ALDH6A1 (Aldehyde dehydrogenase 6 family member A1) in Sus scrofa [F1S3H1]

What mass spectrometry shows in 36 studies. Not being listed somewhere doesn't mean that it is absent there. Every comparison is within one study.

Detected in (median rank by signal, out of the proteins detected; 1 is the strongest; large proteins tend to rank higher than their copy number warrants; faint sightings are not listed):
- kidney | #13 of 3300 (1 study)
- glomerulus | #58 of 1400 (1 study)
- liver | #100 of 3700 (2 studies, 63 to 140)
- left ventricle | #170 of 5000 (1 study)
- left atrium | #180 of 5200 (1 study)
- right ventricle | #190 of 5000 (1 study)
- right atrium | #210 of 5200 (1 study)
- anterior pituitary cells | #280 of 6400 (1 study)
- pancreas | #300 of 6500 (2 studies, 180 to 430)
- granulosa cells | #240 of 3700 (2 studies, 120 to 350)
- caudate nucleus | #280 of 5100 (1 study)
- heart | #220 of 2400 (1 study)
- pituitary gland | #370 of 6400 (1 study)
- heart | #190 of 1400 (1 study)
- cerebral cortex | #360 of 4600 (1 study)
- heart left ventricle | #280 of 2400 (2 studies, 230 to 330)
- duodenum | #380 of 3500 (1 study)
- endometrium | #480 of 5100 (1 study)
- bladder urothelium | #150 of 490 (1 study)
- ileum | #420 of 3300 (1 study)
- jejunum | #430 of 3500 (1 study)
- vocal fold | #310 of 1600 (1 study)
- breast | #410 of 2200 (1 study)
- longissimus dorsi muscle | #780 of 5100 (1 study)
- jejunum | #430 of 1300 (1 study)
- skeletal muscle | #680 of 3000 (1 study)
- stomach pylorus | #690 of 3000 (1 study)
- lung | #850 of 4200 (2 studies, 680 to 1000)
- fermented sausage (Sus scrofa with Lactococcus lactis) | #580 of 1900 (1 study)
- lung | #1000 of 4600 (1 study)
- pancreatic ductal organoids | #1500 of 8300 (1 study)
- artery | #760 of 2100 (1 study)
- jejunum (Sus scrofa domesticus with Porcine epidemic diarrhea virus) | #600 of 1300 (1 study)
- sperm | #750 of 1800 (1 study)
- airway leukocytes | #910 of 2400 (1 study)
- stomach fundus | #920 of 2400 (1 study)
- oocytes | #810 of 1700 (1 study)
- lung lower lobe | #1100 of 3200 (1 study)
- sperm | #820 of 1700 (1 study)
- lung upper lobe | #1100 of 2900 (1 study)
- proximal colon | #1600 of 3500 (1 study)
- cecum | #1800 of 3500 (1 study)
- peripheral blood mononuclear cells | #1900 of 2800 (1 study)

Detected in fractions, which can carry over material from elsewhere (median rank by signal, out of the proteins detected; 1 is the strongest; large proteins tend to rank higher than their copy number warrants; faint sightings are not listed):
- kidney, cytosol | #27 of 1600 (1 study)
- liver, cytosol | #93 of 1300 (1 study)
- liver, microsomes | #230 of 1800 (1 study)
- liver, microsomes | #220 of 1600 (1 study)
- artery, decellularized extracellular matrix | #630 of 2400 (1 study)

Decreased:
- jejunum of 7-day-old piglets; PEDV infection vs uninfected control: 1.7x (n=7)
- longissimus dorsi muscle of small-body Lijiang pigs; 6 months vs 0 months old, small-body Lijiang pigs: 1.7x (n=3)
- skeletal muscle (tibialis cranialis) of 3.5-month-old pigs; Duchenne muscular dystrophy model (DMD exon 52 deletion) vs wild type: 1.9x (n=3)

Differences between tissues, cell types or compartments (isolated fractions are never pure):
- gastrointestinal mucus of adult pig; jejunum vs proximal colon: 1.4x higher (n=3)